Protein content of human HepG2 hepatoma cells treated with transfection reagent alone (1 to 512 of 7180)

HepG2 is a human liver cancer cell line that keeps many hepatocyte features and is widely used as a model of liver metabolism. These cells were cultured in medium containing fetal bovine serum and were exposed for 72 h to the lipid-based transfection reagent without any siRNA. They served as the control for a knockdown study of phospholipid transfer proteins. Whole cells were lysed and their proteins measured by label-free data-independent acquisition mass spectrometry.

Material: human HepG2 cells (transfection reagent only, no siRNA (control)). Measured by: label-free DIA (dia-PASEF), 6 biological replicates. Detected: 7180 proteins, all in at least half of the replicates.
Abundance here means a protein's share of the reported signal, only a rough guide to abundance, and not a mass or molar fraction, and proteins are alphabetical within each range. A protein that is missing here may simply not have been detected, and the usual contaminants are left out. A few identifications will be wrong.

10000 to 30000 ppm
Histone H2A type 2-A (H2AC18); Histone H4 (H4C1).

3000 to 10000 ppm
Actin, cytoplasmic 1 (ACTB); Aldo-keto reductase family 1 member C1 (AKR1C1); Dehydrogenase/reductase SDR family member 2, mitochondrial (DHRS2); Elongation factor 1-alpha 1 (EEF1A1); Glyceraldehyde-3-phosphate dehydrogenase (GAPDH); Histone H1.2 (H1-2); Histone H1.4 (H1-4); Histone H1.5 (H1-5); Histone H2B type 1-M (H2BC14); Putative histone H2B type 2-C (H2BC20P); Histone H2B type 2-E (H2BC21); Histone H3-7 (H3-7); Heterogeneous nuclear ribonucleoprotein A1 (HNRNPA1); Heterogeneous nuclear ribonucleoproteins A2/B1 (HNRNPA2B1); Heterogeneous nuclear ribonucleoprotein U (HNRNPU); Heat shock protein HSP 90-beta (HSP90AB1); Endoplasmic reticulum chaperone BiP (HSPA5); Heat shock cognate 71 kDa protein (HSPA8); 60 kDa heat shock protein, mitochondrial (HSPD1); 10 kDa heat shock protein, mitochondrial (HSPE1); Keratin, type I cytoskeletal 18 (KRT18).
Keratin, type II cytoskeletal 8 (KRT8); L-lactate dehydrogenase A chain (LDHA); Nucleolin (NCL); Protein disulfide-isomerase (P4HB); Protein disulfide-isomerase A3 (PDIA3); Peroxiredoxin-1 (PRDX1); Ubiquitin-ribosomal protein eS31 fusion protein (RPS27A); Serine/arginine-rich splicing factor 3 (SRSF3).

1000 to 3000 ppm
Actin, cytoplasmic 2 (ACTG1); Adenosylhomocysteinase (AHCY); Aldo-keto reductase family 1 member C2 (AKR1C2); Aldehyde dehydrogenase 1A1 (ALDH1A1); Fructose-bisphosphate aldolase A (ALDOA); Rho GDP-dissociation inhibitor 1 (ARHGDIA); Sodium/potassium-transporting ATPase subunit alpha-1 (ATP1A1); ATP synthase F(1) complex subunit alpha, mitochondrial (ATP5F1A); ATP synthase F(1) complex subunit beta, mitochondrial (ATP5F1B); Basigin (BSG); Calreticulin (CALR); Calnexin (CANX); F-actin-capping protein subunit beta (CAPZB).
T-complex protein 1 subunit theta (CCT8); Cofilin-1 (CFL1); Citrate synthase, mitochondrial (CS); Dolichyl-diphosphooligosaccharide--protein glycosyltransferase 48 kDa subunit (DDOST); Probable ATP-dependent RNA helicase DDX5 (DDX5); Elongation factor 1-beta (EEF1B2); Elongation factor 1-gamma (EEF1G); Elongation factor 2 (EEF2); Eukaryotic initiation factor 4A-I (EIF4A1); Alpha-enolase (ENO1); Electron transfer flavoprotein subunit beta (ETFB); Fatty acid synthase (FASN); RNA-binding protein FUS (FUS).
Glutamate dehydrogenase 1, mitochondrial (GLUD1); Glypican-3 (GPC3); Glucose-6-phosphate isomerase (GPI); Glutathione S-transferase omega-1 (GSTO1); Histone H2A.Z (H2AZ1); Histone H3.3 (H3-3A); Trifunctional enzyme subunit beta, mitochondrial (HADHB); Heterogeneous nuclear ribonucleoprotein A3 (HNRNPA3); Heterogeneous nuclear ribonucleoproteins C1/C2 (HNRNPC); Heterogeneous nuclear ribonucleoprotein D0 (HNRNPD); Heterogeneous nuclear ribonucleoprotein H (HNRNPH1); Heterogeneous nuclear ribonucleoprotein K (HNRNPK); Heterogeneous nuclear ribonucleoprotein M (HNRNPM).
Heterogeneous nuclear ribonucleoprotein R (HNRNPR); Heat shock protein HSP 90-alpha (HSP90AA1); Endoplasmin (HSP90B1); Heat shock 70 kDa protein 1A (HSPA1A); Stress-70 protein, mitochondrial (HSPA9); Isocitrate dehydrogenase [NADP] cytoplasmic (IDH1); Interleukin enhancer-binding factor 3 (ILF3); KH domain-containing, RNA-binding, signal transduction-associated protein 1 (KHDRBS1); Keratin, type I cytoskeletal 19 (KRT19); Prelamin-A/C (LMNA); Lamin-B1 (LMNB1); Leucine-rich repeat-containing protein 59 (LRRC59); Core histone macro-H2A.1 (MACROH2A1).
Malate dehydrogenase, cytoplasmic (MDH1); Malate dehydrogenase, mitochondrial (MDH2); Macrophage migration inhibitory factor (MIF); Nucleoside diphosphate kinase A (NME1); Non-POU domain-containing octamer-binding protein (NONO); Nucleophosmin (NPM1); NAD(P)H dehydrogenase [quinone] 1 (NQO1); Polyadenylate-binding protein 1 (PABPC1); Poly(rC)-binding protein 1 (PCBP1); Proliferating cell nuclear antigen (PCNA); Protein disulfide-isomerase A4 (PDIA4); Protein disulfide-isomerase A6 (PDIA6); PDZ and LIM domain protein 1 (PDLIM1).
Phosphatidylethanolamine-binding protein 1 (PEBP1); Profilin-1 (PFN1); Prohibitin 1 (PHB1); Pyruvate kinase PKM (PKM); Peptidyl-prolyl cis-trans isomerase A (PPIA); Peptidyl-prolyl cis-trans isomerase B (PPIB); Prothymosin alpha (PTMA); Small ribosomal subunit protein RACK1 (RACK1); GTP-binding nuclear protein Ran (RAN); Large ribosomal subunit protein uL1 (RPL10A); Large ribosomal subunit protein uL5 (RPL11); Large ribosomal subunit protein uL11 (RPL12); Large ribosomal subunit protein eL13 (RPL13).
Large ribosomal subunit protein eL14 (RPL14); Large ribosomal subunit protein eL15 (RPL15); Large ribosomal subunit protein uL22 (RPL17); Large ribosomal subunit protein eL18 (RPL18); Large ribosomal subunit protein eL19 (RPL19); Large ribosomal subunit protein eL22 (RPL22); Large ribosomal subunit protein uL23 (RPL23A); Large ribosomal subunit protein uL24 (RPL26); Large ribosomal subunit protein eL27 (RPL27); Large ribosomal subunit protein uL15 (RPL27A); Large ribosomal subunit protein eL29 (RPL29); Large ribosomal subunit protein eL30 (RPL30); Large ribosomal subunit protein eL31 (RPL31).
Large ribosomal subunit protein uL29 (RPL35); Large ribosomal subunit protein eL36 (RPL36); Large ribosomal subunit protein uL4 (RPL4); Large ribosomal subunit protein eL6 (RPL6); Large ribosomal subunit protein uL30 (RPL7); Large ribosomal subunit protein eL8 (RPL7A); Large ribosomal subunit protein uL2 (RPL8); Small ribosomal subunit protein uS17 (RPS11); Small ribosomal subunit protein eS12 (RPS12); Small ribosomal subunit protein uS15 (RPS13); Small ribosomal subunit protein uS11 (RPS14); Small ribosomal subunit protein uS8 (RPS15A); Small ribosomal subunit protein uS9 (RPS16).
Small ribosomal subunit protein uS13 (RPS18); Small ribosomal subunit protein eS19 (RPS19); Small ribosomal subunit protein uS5 (RPS2); Small ribosomal subunit protein uS12 (RPS23); Small ribosomal subunit protein eS25 (RPS25); Small ribosomal subunit protein eS26 (RPS26); Small ribosomal subunit protein uS3 (RPS3); Small ribosomal subunit protein eS1 (RPS3A); Small ribosomal subunit protein eS4, X isoform (RPS4X); Small ribosomal subunit protein eS6 (RPS6); Small ribosomal subunit protein eS7 (RPS7); Small ribosomal subunit protein eS8 (RPS8); Small ribosomal subunit protein uS4 (RPS9).
Small ribosomal subunit protein uS2 (RPSA); Ribosome-binding protein 1 (RRBP1); Splicing factor, proline- and glutamine-rich (SFPQ); Solute carrier family 25 member 3 (SLC25A3); ADP/ATP translocase 2 (SLC25A5); Solute carrier family 2, facilitated glucose transporter member 1 (SLC2A1); SRA stem-loop-interacting RNA-binding protein, mitochondrial (SLIRP); Small nuclear ribonucleoprotein Sm D2 (SNRPD2); Serine/arginine-rich splicing factor 6 (SRSF6); Activated RNA polymerase II transcriptional coactivator p15 (SUB1); Surfeit locus protein 4 (SURF4); Triosephosphate isomerase (TPI1); Tubulin alpha-1C chain (TUBA1C).
Tubulin beta chain (TUBB); Tubulin beta-3 chain (TUBB3); Tubulin beta-4A chain (TUBB4A); Tubulin beta-4B chain (TUBB4B); Tubulin beta-6 chain (TUBB6); Elongation factor Tu, mitochondrial (TUFM); Thioredoxin (TXN); Thioredoxin domain-containing protein 5 (TXNDC5); UDP-glucose 6-dehydrogenase (UGDH); Synaptic vesicle membrane protein VAT-1 homolog (VAT1); Transitional endoplasmic reticulum ATPase (VCP); Non-selective voltage-gated ion channel VDAC2 (VDAC2); X-ray repair cross-complementing protein 6 (XRCC6).
Y-box-binding protein 1 (YBX1); 14-3-3 protein epsilon (YWHAE).

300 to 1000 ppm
3-ketoacyl-CoA thiolase, mitochondrial (ACAA2); Medium-chain specific acyl-CoA dehydrogenase, mitochondrial (ACADM); Short/branched chain specific acyl-CoA dehydrogenase, mitochondrial (ACADSB); Acetyl-CoA acetyltransferase, mitochondrial (ACAT1); Acetyl-CoA acetyltransferase, cytosolic (ACAT2); ATP-citrate synthase (ACLY); Acyl-coenzyme A thioesterase 1 (ACOT1); Long-chain-fatty-acid--CoA ligase 4 (ACSL4); Actin, alpha skeletal muscle (ACTA1); Beta-actin-like protein 2 (ACTBL2); Alpha-actinin-1 (ACTN1); Alpha-actinin-4 (ACTN4); Actin-related protein 2 (ACTR2); Alcohol dehydrogenase class-3 (ADH5); Guanidino acid hydrolase, mitochondrial (AGMAT); Neuroblast differentiation-associated protein AHNAK (AHNAK); Apoptosis-inducing factor 1, mitochondrial (AIFM1); Adenylate kinase 2, mitochondrial (AK2); GTP:AMP phosphotransferase AK3, mitochondrial (AK3).
Adenylate kinase 4, mitochondrial (AK4); Aldo-keto reductase family 1 member B10 (AKR1B10); Aldo-keto reductase family 1 member D1 (AKR1D1); Delta-1-pyrroline-5-carboxylate synthase (ALDH18A1); Aldehyde dehydrogenase X, mitochondrial (ALDH1B1); Aldehyde dehydrogenase, mitochondrial (ALDH2); Delta-1-pyrroline-5-carboxylate dehydrogenase, mitochondrial (ALDH4A1); THO complex subunit 4 (ALYREF); Acidic leucine-rich nuclear phosphoprotein 32 family member B (ANP32B); Annexin A5 (ANXA5); DNA repair nuclease/redox regulator APEX1 (APEX1); Adipocyte plasma membrane-associated protein (APMAP); Adenine phosphoribosyltransferase (APRT); ADP-ribosylation factor 3 (ARF3); Autophagy protein 5 (ATG5); Bifunctional purine biosynthesis protein ATIC (ATIC); Sodium/potassium-transporting ATPase subunit beta-1 (ATP1B1); Sarcoplasmic/endoplasmic reticulum calcium ATPase 2 (ATP2A2); ATP synthase F(1) complex subunit gamma, mitochondrial (ATP5F1C).
ATP synthase F(1) complex subunit epsilon, mitochondrial (ATP5F1E); ATP synthase peripheral stalk subunit d, mitochondrial (ATP5PD); ATP synthase peripheral stalk subunit OSCP, mitochondrial (ATP5PO); B-cell receptor-associated protein 31 (BCAP31); Bcl-2-associated transcription factor 1 (BCLAF1); Mitotic checkpoint protein BUB3 (BUB3); Complement component 1 Q subcomponent-binding protein, mitochondrial (C1QBP); Calumenin (CALU); Adenylyl cyclase-associated protein 1 (CAP1); Caprin-1 (CAPRIN1); Catalase (CAT); T-complex protein 1 subunit beta (CCT2); T-complex protein 1 subunit gamma (CCT3); T-complex protein 1 subunit delta (CCT4); T-complex protein 1 subunit epsilon (CCT5); T-complex protein 1 subunit zeta (CCT6A); T-complex protein 1 subunit eta (CCT7); Hsp90 co-chaperone Cdc37 (CDC37); Liver carboxylesterase 1 (CES1).
Cytoskeleton-associated protein 4 (CKAP4); Chloride intracellular channel protein 1 (CLIC1); Clathrin heavy chain 1 (CLTC); Cytosolic non-specific dipeptidase (CNDP2); 2',3'-cyclic-nucleotide 3'-phosphodiesterase (CNP); Cytochrome c oxidase subunit 4 isoform 1, mitochondrial (COX4I1); Cytochrome c oxidase subunit 5B, mitochondrial (COX5B); Serine/threonine-protein phosphatase CPPED1 (CPPED1); Quinone oxidoreductase (CRYZ); Exportin-2 (CSE1L); Cathepsin B (CTSB); Cathepsin D (CTSD); Cytochrome b5 (CYB5A); Cytochrome b5 type B (CYB5B); Aspartate--tRNA ligase, cytoplasmic (DARS1); DAZ-associated protein 1 (DAZAP1); Acyl-CoA-binding protein (DBI); L-xylulose reductase (DCXR); Probable ATP-dependent RNA helicase DDX17 (DDX17).
Nucleolar RNA helicase 2 (DDX21); Spliceosome RNA helicase DDX39B (DDX39B); ATP-dependent RNA helicase DDX3X (DDX3X); ATP-dependent RNA helicase A (DHX9); Delta(3,5)-Delta(2,4)-dienoyl-CoA isomerase, mitochondrial (ECH1); Elongation factor 1-alpha 2 (EEF1A2); Elongation factor 1-delta (EEF1D); Elongation factor-like GTPase 1 (EFL1); Eukaryotic translation initiation factor 3 subunit C (EIF3C); Eukaryotic initiation factor 4A-III (EIF4A3); Eukaryotic translation initiation factor 4H (EIF4H); Eukaryotic translation initiation factor 5A-1 (EIF5A); Eukaryotic translation initiation factor 6 (EIF6); ELAV-like protein 1 (ELAVL1); Ribosomal RNA small subunit methyltransferase NEP1 (EMG1); Echinoderm microtubule-associated protein-like 4 (EML4); Enhancer of rudimentary homolog (ERH); Endoplasmic reticulum resident protein 29 (ERP29); Electron transfer flavoprotein subunit alpha, mitochondrial (ETFA).
RNA-binding protein EWS (EWSR1); Ezrin (EZR); Fatty acid-binding protein, liver (FABP1); Fatty acid-binding protein 5 (FABP5); Ubiquitin-like FUBI-ribosomal protein eS30 fusion protein (FAU); NADPH:adrenodoxin oxidoreductase, mitochondrial (FDXR); Fumarate hydratase, mitochondrial (FH); Peptidyl-prolyl cis-trans isomerase FKBP10 (FKBP10); Peptidyl-prolyl cis-trans isomerase FKBP1A (FKBP1A); Peptidyl-prolyl cis-trans isomerase FKBP3 (FKBP3); Filamin-A (FLNA); Filamin-B (FLNB); Fascin (FSCN1); Far upstream element-binding protein 1 (FUBP1); Ras GTPase-activating protein-binding protein 1 (G3BP1); Neutral alpha-glucosidase AB (GANAB); Rab GDP dissociation inhibitor beta (GDI2); Glutamate dehydrogenase 2, mitochondrial (GLUD2); Aspartate aminotransferase, cytoplasmic (GOT1).
Aspartate aminotransferase, mitochondrial (GOT2); Eukaryotic peptide chain release factor GTP-binding subunit ERF3A (GSPT1); Glutathione reductase, mitochondrial (GSR); Histone H1.0 (H1-0); Histone H2A type 2-B (H2AC21); Histone H2AX (H2AX); Trifunctional enzyme subunit alpha, mitochondrial (HADHA); Histone deacetylase 1 (HDAC1); Hepatoma-derived growth factor (HDGF); Vigilin (HDLBP); Adenosine 5'-monophosphoramidase HINT1 (HINT1); HLA class I histocompatibility antigen, C alpha chain (HLA-C); High mobility group protein HMG-I/HMG-Y (HMGA1); High mobility group protein B1 (HMGB1); High mobility group protein B2 (HMGB2); Heterogeneous nuclear ribonucleoprotein A/B (HNRNPAB); Heterogeneous nuclear ribonucleoprotein D-like (HNRNPDL); Heterogeneous nuclear ribonucleoprotein F (HNRNPF); Heterogeneous nuclear ribonucleoprotein H3 (HNRNPH3).
Heterogeneous nuclear ribonucleoprotein L (HNRNPL); Peroxisomal multifunctional enzyme type 2 (HSD17B4); Putative heat shock protein HSP 90-beta 2 (HSP90AB2P); Putative heat shock protein HSP 90-beta-3 (HSP90AB3P); Hypoxia up-regulated protein 1 (HYOU1); Intercellular adhesion molecule 1 (ICAM1); Isocitrate dehydrogenase [NADP], mitochondrial (IDH2); Insulin-like growth factor 2 mRNA-binding protein 1 (IGF2BP1); Interleukin enhancer-binding factor 2 (ILF2); Importin-4 (IPO4); Lysine--tRNA ligase (KARS1); Far upstream element-binding protein 2 (KHSRP); Importin subunit beta-1 (KPNB1); Lysosome-associated membrane glycoprotein 1 (LAMP1); LIM and SH3 domain protein 1 (LASP1); Galectin-1 (LGALS1); Protein ERGIC-53 (LMAN1); Lamin-B2 (LMNB2); Leucine-rich PPR motif-containing protein, mitochondrial (LRPPRC).
Mitogen-activated protein kinase 1 (MAPK1); Myristoylated alanine-rich C-kinase substrate (MARCKS); MARCKS-related protein (MARCKSL1); Matrin-3 (MATR3); LRP chaperone MESD (MESD); mRNA turnover protein 4 homolog (MRTO4); Cytochrome c oxidase subunit 2 (MT-CO2); Mitochondrial carrier homolog 2 (MTCH2); C-1-tetrahydrofolate synthase, cytoplasmic (MTHFD1); Myeloid-derived growth factor (MYDGF); Myosin-9 (MYH9); Myosin light polypeptide 6 (MYL6); Nascent polypeptide-associated complex subunit alpha, muscle-specific form (NACA); Nucleosome assembly protein 1-like 4 (NAP1L4); Nuclear autoantigenic sperm protein (NASP); Sialidase-1 (NEU1); Na(+)/H(+) exchange regulatory cofactor NHE-RF1 (NHERF1); Protein NipSnap homolog 1 (NIPSNAP1); Nucleoside diphosphate kinase B (NME2).
Nucleolar and coiled-body phosphoprotein 1 (NOLC1); 28S rRNA (cytosine(4447)-C(5))-methyltransferase (NOP2); Nuclear migration protein nudC (NUDC); Nuclear pore complex protein Nup98-Nup96 (NUP98); Obg-like ATPase 1 (OLA1); Proliferation-associated protein 2G4 (PA2G4); Bifunctional phosphoribosylaminoimidazole carboxylase/phosphoribosylaminoimidazole succinocarboxamide synthetase (PAICS); Parkinson disease protein 7 (PARK7); Poly [ADP-ribose] polymerase 1 (PARP1); Poly(rC)-binding protein 2 (PCBP2); Phosphoenolpyruvate carboxykinase [GTP], mitochondrial (PCK2); Pyruvate dehydrogenase E1 component subunit beta, mitochondrial (PDHB); Retrotransposon-derived protein PEG10 (PEG10); Phosphoglycerate mutase 1 (PGAM1); 6-phosphogluconate dehydrogenase, decarboxylating (PGD); Phosphoglycerate kinase 1 (PGK1); Membrane-associated progesterone receptor component 1 (PGRMC1); Prohibitin-2 (PHB2); D-3-phosphoglycerate dehydrogenase (PHGDH).
Plectin (PLEC); NADPH--cytochrome P450 reductase (POR); Inorganic pyrophosphatase (PPA1); Peptidyl-prolyl cis-trans isomerase F, mitochondrial (PPIF); Peroxiredoxin-2 (PRDX2); Thioredoxin-dependent peroxide reductase, mitochondrial (PRDX3); Peroxiredoxin-5, mitochondrial (PRDX5); Peroxiredoxin-6 (PRDX6); Glucosidase 2 subunit beta (PRKCSH); DNA-dependent protein kinase catalytic subunit (PRKDC); Pre-mRNA-processing factor 19 (PRPF19); Phosphoserine aminotransferase (PSAT1); Proteasome subunit alpha type-1 (PSMA1); Proteasome subunit alpha type-4 (PSMA4); Proteasome subunit alpha type-6 (PSMA6); Proteasome subunit alpha type-7 (PSMA7); Proteasome subunit beta type-1 (PSMB1); Proteasome subunit beta type-4 (PSMB4); Proteasome subunit beta type-7 (PSMB7).
26S proteasome regulatory subunit 4 (PSMC1); 26S proteasome regulatory subunit 6A (PSMC3); 26S proteasome regulatory subunit 8 (PSMC5); Proteasome activator complex subunit 1 (PSME1); Polypyrimidine tract-binding protein 1 (PTBP1); Prostaglandin E synthase 3 (PTGES3); Pyrroline-5-carboxylate reductase 1, mitochondrial (PYCR1); Nicotinate-nucleotide pyrophosphorylase [carboxylating] (QPRT); Ras-related protein Rab-11B (RAB11B); Ras-related protein Rab-14 (RAB14); Ras-related protein Rab-1A (RAB1A); Ras-related protein Rab-5C (RAB5C); Ras-related protein Rab-7a (RAB7A); Ras-related C3 botulinum toxin substrate 1 (RAC1); UV excision repair protein RAD23 homolog B (RAD23B); Ras-related protein Ral-B (RALB); RNA-binding protein Raly (RALY); Ran-specific GTPase-activating protein (RANBP1); Ras-related protein Rap-1A (RAP1A).
Arginine--tRNA ligase, cytoplasmic (RARS1); Histone-binding protein RBBP4 (RBBP4); Histone-binding protein RBBP7 (RBBP7); RNA-binding protein 14 (RBM14); RNA-binding protein 3 (RBM3); RNA-binding protein 39 (RBM39); RNA-binding motif protein, X chromosome (RBMX); Regulator of chromosome condensation (RCC1); Transforming protein RhoA (RHOA); RNA-binding protein with serine-rich domain 1 (RNPS1); Large ribosomal subunit protein uL16 (RPL10); Large ribosomal subunit protein uL13 (RPL13A); Large ribosomal subunit protein eL20 (RPL18A); Large ribosomal subunit protein eL21 (RPL21); Large ribosomal subunit protein uL14 (RPL23); Large ribosomal subunit protein eL24 (RPL24); Large ribosomal subunit protein eL28 (RPL28); Large ribosomal subunit protein uL3 (RPL3); Large ribosomal subunit protein eL32 (RPL32).
Large ribosomal subunit protein eL34 (RPL34); Large ribosomal subunit protein eL33 (RPL35A); Large ribosomal subunit protein eL42 (RPL36A); Large ribosomal subunit protein eL43 (RPL37A); Large ribosomal subunit protein eL38 (RPL38); Large ribosomal subunit protein uL18 (RPL5); Large ribosomal subunit protein uL6 (RPL9); Large ribosomal subunit protein uL10 (RPLP0); Large ribosomal subunit protein P2 (RPLP2); Dolichyl-diphosphooligosaccharide--protein glycosyltransferase subunit 1 (RPN1); Dolichyl-diphosphooligosaccharide--protein glycosyltransferase subunit 2 (RPN2); Small ribosomal subunit protein eS10 (RPS10); Small ribosomal subunit protein eS17 (RPS17); Small ribosomal subunit protein uS10 (RPS20); Small ribosomal subunit protein eS24 (RPS24); Small ribosomal subunit protein eS27 (RPS27); Ribosomal protein eS27-like (RPS27L); Small ribosomal subunit protein eS28 (RPS28); Small ribosomal subunit protein uS7 (RPS5).
Ribosomal L1 domain-containing protein 1 (RSL1D1); Reticulon-4 (RTN4); Small COPII coat GTPase SAR1A (SAR1A); Sterol carrier protein 2 (SCP2); Protein transport protein Sec61 subunit alpha isoform 1 (SEC61A1); Protein transport protein Sec61 subunit beta (SEC61B); SERPINE1 mRNA-binding protein 1 (SERBP1); Protein SET (SET); Splicing factor 3B subunit 2 (SF3B2); Sideroflexin-1 (SFXN1); Serine hydroxymethyltransferase, mitochondrial (SHMT2); Tricarboxylate transport protein, mitochondrial (SLC25A1); Mitochondrial dicarboxylate carrier (SLC25A10); ADP/ATP translocase 3 (SLC25A6); Amino acid transporter heavy chain SLC3A2 (SLC3A2); Large neutral amino acids transporter small subunit 1 (SLC7A5); Staphylococcal nuclease domain-containing protein 1 (SND1); U2 small nuclear ribonucleoprotein A' (SNRPA1); Small nuclear ribonucleoprotein Sm D1 (SNRPD1).
Small nuclear ribonucleoprotein Sm D3 (SNRPD3); Small nuclear ribonucleoprotein-associated protein N (SNRPN); Superoxide dismutase [Cu-Zn] (SOD1); Superoxide dismutase [Mn], mitochondrial (SOD2); Signal peptidase complex subunit 1 (SPCS1); Spectrin alpha chain, non-erythrocytic 1 (SPTAN1); Spectrin beta chain, non-erythrocytic 1 (SPTBN1); Serine/arginine-rich splicing factor 1 (SRSF1); Serine/arginine-rich splicing factor 2 (SRSF2); Serine/arginine-rich splicing factor 7 (SRSF7); Lupus La protein (SSB); Single-stranded DNA-binding protein, mitochondrial (SSBP1); Translocon-associated protein subunit alpha (SSR1); Hsc70-interacting protein (ST13); Stress-induced-phosphoprotein 1 (STIP1); Stathmin (STMN1); Stomatin-like protein 2, mitochondrial (STOML2); Dolichyl-diphosphooligosaccharide--protein glycosyltransferase subunit STT3A (STT3A); Sulfotransferase 1A1 (SULT1A1).
Sulfotransferase 1A3 (SULT1A3); Small ubiquitin-related modifier 1 (SUMO1); Small ubiquitin-related modifier 2 (SUMO2); Heterogeneous nuclear ribonucleoprotein Q (SYNCRIP); Transaldolase (TALDO1); T-complex protein 1 subunit alpha (TCP1); Very-long-chain enoyl-CoA reductase (TECR); Transcription factor A, mitochondrial (TFAM); Nucleolysin TIAR (TIAL1); Transketolase (TKT); Transmembrane emp24 domain-containing protein 10 (TMED10); Transmembrane emp24 domain-containing protein 9 (TMED9); Lamina-associated polypeptide 2, isoform alpha (TMPO); Thymosin beta-10 (TMSB10); Thioredoxin-related transmembrane protein 1 (TMX1); DNA topoisomerase 1 (TOP1); Tropomyosin alpha-4 chain (TPM4); Transformer-2 protein homolog beta (TRA2B); Transcription intermediary factor 1-beta (TRIM28).
tRNA (uracil-5-)-methyltransferase homolog A (TRMT2A); Splicing factor U2AF 35 kDa subunit (U2AF1); Ubiquitin-like modifier-activating enzyme 1 (UBA1); Ubiquitin-conjugating enzyme E2 variant 1 (UBE2V1); UDP-glucose:glycoprotein glucosyltransferase 1 (UGGT1); Cytochrome b-c1 complex subunit 1, mitochondrial (UQCRC1); Non-selective voltage-gated ion channel VDAC1 (VDAC1); Villin-1 (VIL1); WD repeat-containing protein 1 (WDR1); Methylosome protein WDR77 (WDR77); X-ray repair cross-complementing protein 5 (XRCC5); 14-3-3 protein gamma (YWHAG); 14-3-3 protein zeta/delta (YWHAZ).

Histones, actin, translation elongation factors and chaperones such as HSP90, BiP and the mitochondrial HSP60/HSP10 pair rank highest, as expected for cultured cells. The simple-epithelial keratins 8 and 18 are prominent, consistent with the epithelial, hepatocyte-derived origin of the line. The aldo-keto reductase AKR1C1 and the dehydrogenase DHRS2 also rank among the most abundant proteins.